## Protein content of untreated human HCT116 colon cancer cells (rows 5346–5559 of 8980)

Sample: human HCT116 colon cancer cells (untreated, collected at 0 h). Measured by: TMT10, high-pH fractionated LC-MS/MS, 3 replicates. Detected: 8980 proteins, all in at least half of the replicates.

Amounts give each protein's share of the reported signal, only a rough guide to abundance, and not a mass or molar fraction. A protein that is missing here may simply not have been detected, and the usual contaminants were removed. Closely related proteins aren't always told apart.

Rank	Gene	Amount (ppm)	Seen in
5346	BLOC1S1	17	3/3
5347	SASH1	17	3/3
5348	SIX4	17	3/3
5349	ADD2	17	3/3
5350	BCAM	17	3/3
5351	AMBRA1	17	3/3
5352	MASTL	17	3/3
5353	EAF1	17	3/3
5354	MAK16	17	3/3
5355	VAMP8	17	3/3
5356	ZNF316	17	3/3
5357	CLCN7	17	3/3
5358	WRAP73	17	3/3
5359	FMNL3	17	3/3
5360	KLHL9	17	3/3
5361	CTIF	17	3/3
5362	PAN2	17	3/3
5363	MAP3K2	17	3/3
5364	RHBDF2	17	3/3
5365	DHRS3	16	3/3
5366	PARVB	16	3/3
5367	NOTCH1	16	3/3
5368	VANGL1	16	3/3
5369	LAMTOR3	16	3/3
5370	MAPRE3	16	3/3
5371	INPP5B	16	3/3
5372	TTC17	16	3/3
5373	GON4L	16	3/3
5374	MGMT	16	3/3
5375	RAD54L2	16	3/3
5376	KANSL3	16	3/3
5377	ICAM1	16	3/3
5378	PCCB	16	3/3
5379	C2orf69	16	3/3
5380	IFI35	16	3/3
5381	ATG101	16	3/3
5382	MGAT1	16	3/3
5383	ESCO2	16	3/3
5384	LGMN	16	3/3
5385	CDCA4	16	3/3
5386	MBD4	16	3/3
5387	HLA-DQB1	16	3/3
5388	TMEM205	16	3/3
5389	IP6K1	16	3/3
5390	DPM3	16	3/3
5391	SDC1	16	3/3
5392	ZNF800	16	3/3
5393	VPS26C	16	3/3
5394	PEX11B	16	3/3
5395	CDC7	16	3/3
5396	CDCA5	16	3/3
5397	AGAP1	16	3/3
5398	CSNK1D	16	3/3
5399	IFT172	16	3/3
5400	MLYCD	16	3/3
5401	TNIK	16	3/3
5402	TRIM11	16	3/3
5403	TUT1	16	3/3
5404	SEPTIN3	16	3/3
5405	DCUN1D3	16	3/3
5406	EVI5	16	3/3
5407	SLC30A5	16	3/3
5408	VPS13A	16	3/3
5409	DPYD	16	3/3
5410	ERBB3	16	3/3
5411	KHNYN	16	3/3
5412	RBFA	16	3/3
5413	TOM1L2	16	3/3
5414	COMMD1	16	3/3
5415	WDR81	16	3/3
5416	EMILIN1	16	3/3
5417	ZFAND3	16	3/3
5418	METTL26	16	3/3
5419	TMEM106B	16	3/3
5420	ARHGAP11A	16	3/3
5421	HYPK	16	3/3
5422	MFF	16	3/3
5423	MVK	16	3/3
5424	KAT6A	16	3/3
5425	INPP1	16	3/3
5426	MT-ATP8	16	3/3
5427	CYP20A1	16	3/3
5428	TNRC6C	16	3/3
5429	BRMS1	16	3/3
5430	TSC22D1	16	3/3
5431	KBTBD2	16	3/3
5432	CAAP1	16	3/3
5433	VPS72	16	3/3
5434	TEP1	16	3/3
5435	DDX19B	16	3/3
5436	AHR	16	3/3
5437	TNFAIP2	16	3/3
5438	UNC119B	16	3/3
5439	MIEF1	16	3/3
5440	TRAPPC10	16	3/3
5441	PIGG	16	3/3
5442	AHCYL2	16	3/3
5443	AXL	16	3/3
5444	ING3	16	3/3
5445	RABGAP1L	16	3/3
5446	BANP	16	3/3
5447	MAP4K3	16	3/3
5448	GMDS	16	3/3
5449	LATS1	16	3/3
5450	FAM177A1	16	3/3
5451	TMEM38B	16	3/3
5452	NXT2	16	3/3
5453	SMARCAL1	16	3/3
5454	KMT2C	16	3/3
5455	TAGLN	16	3/3
5456	SAP130	16	3/3
5457	ZNF592	16	3/3
5458	LIN9	16	3/3
5459	EFNB2	16	3/3
5460	SPC24	16	3/3
5461	CD40	16	3/3
5462	DESI1	16	3/3
5463	CRYL1	16	3/3
5464	TUBGCP5	15	3/3
5465	SLC38A7	15	2/3
5466	GEMIN6	15	3/3
5467	BCAS3	15	3/3
5468	SSX2IP	15	3/3
5469	TERF1	15	3/3
5470	PCDHGC3	15	3/3
5471	RABL3	15	3/3
5472	B3GAT3	15	3/3
5473	UVRAG	15	3/3
5474	TBC1D17	15	3/3
5475	D2HGDH	15	3/3
5476	CEP95	15	3/3
5477	TGFBRAP1	15	3/3
5478	TOR4A	15	3/3
5479	COX14	15	3/3
5480	RAB29	15	3/3
5481	BTBD2	15	3/3
5482	EXTL2	15	3/3
5483	ZDHHC17	15	3/3
5484	LTBP3	15	3/3
5485	CNTNAP1	15	3/3
5486	UBE2A	15	3/3
5487	C6orf89	15	3/3
5488	IGFBP5	15	3/3
5489	CBLL1	15	3/3
5490	ZNF292	15	3/3
5491	HMGCR	15	3/3
5492	PEAK1	15	3/3
5493	DAD1	15	3/3
5494	CHAC2	15	3/3
5495	FLYWCH2	15	3/3
5496	PDSS2	15	3/3
5497	SNAPIN	15	3/3
5498	SIK3	15	3/3
5499	CRAT	15	3/3
5500	PHKG2	15	3/3
5501	DIP2A	15	3/3
5502	ZDHHC13	15	3/3
5503	IFT140	15	3/3
5504	PLEKHG3	15	3/3
5505	DIS3L	15	3/3
5506	MICAL1	15	3/3
5507	UBQLN2	15	3/3
5508	HUS1	15	3/3
5509	ITPRIP	15	3/3
5510	RAB3A	15	3/3
5511	CCDC85C	15	3/3
5512	NTAN1	15	3/3
5513	RAB2B	15	3/3
5514	GPATCH2	15	3/3
5515	PANX1	15	3/3
5516	ZDHHC6	15	3/3
5517	GCSH	15	3/3
5518	TPBG	15	3/3
5519	KIFC3	15	3/3
5520	MFGE8	15	3/3
5521	MGAT2	15	3/3
5522	ZCCHC17	15	3/3
5523	MAFG	15	3/3
5524	KLF16	15	3/3
5525	PNKD	15	3/3
5526	EFR3A	15	3/3
5527	CSPP1	15	3/3
5528	CYB5R2	15	3/3
5529	FTL	15	3/3
5530	PHLDA3	15	3/3
5531	SDF2	15	3/3
5532	BRPF1	15	3/3
5533	PLAUR	15	3/3
5534	NDUFC1	15	3/3
5535	NTAQ1	15	3/3
5536	USP25	15	3/3
5537	RELL1	15	3/3
5538	MT-CO1	15	3/3
5539	MXRA7	15	3/3
5540	RBMXL1	15	3/3
5541	NKIRAS2	15	3/3
5542	PGS1	15	3/3
5543	KAT2B	15	3/3
5544	SPATA2	15	3/3
5545	CLK1	15	3/3
5546	ZKSCAN1	15	3/3
5547	SURF2	15	3/3
5548	CCDC144CP/CCDC144BP	15	3/3
5549	TMEM141	15	3/3
5550	NPAT	15	3/3
5551	SMC1B	15	2/3
5552	TEX30	15	3/3
5553	TTC39C	15	3/3
5554	NAGLU	15	3/3
5555	NHSL3	15	3/3
5556	SSNA1	15	3/3
5557	TBC1D10A	15	3/3
5558	RASSF1	15	3/3
5559	ALG9	15	3/3